== CG9286 – Protein BCCIP homolog, Drosophila melanogaster ==

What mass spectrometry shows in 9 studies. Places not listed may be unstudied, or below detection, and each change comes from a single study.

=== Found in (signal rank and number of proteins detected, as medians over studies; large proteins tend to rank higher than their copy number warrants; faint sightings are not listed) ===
preblastoderm embryo extract | rank 640 of 2500 (1 study)
S2R+ cells | rank 2000 of 4200 (1 study)
larva | rank 2200 of 5100 (2 studies, 2100 to 2400)
whole body | rank 2700 of 4900 (2 studies, 1700 to 3600)
prepupa | rank 3300 of 6900 (1 study)
testis | rank 3100 of 5700 (1 study)

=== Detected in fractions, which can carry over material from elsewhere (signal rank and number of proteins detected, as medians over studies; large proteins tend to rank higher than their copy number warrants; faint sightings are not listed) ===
L2-4 cells, final pellet | rank 480 of 3300 (1 study)
L2-4 cells, soluble nuclear extract | rank 980 of 3800 (1 study)

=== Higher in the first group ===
P. entomophila infection (6 h) vs uninfected, in dissected guts of adult male Drosophila melanogaster: 1.6-fold (n=5)
P. entomophila infection (16 h) vs uninfected, in dissected guts of adult male Drosophila melanogaster: 2.1-fold (n=5)
P. entomophila infection (16 h) vs uninfected, in dissected guts of adult female Drosophila melanogaster: 1.7-fold (n=5)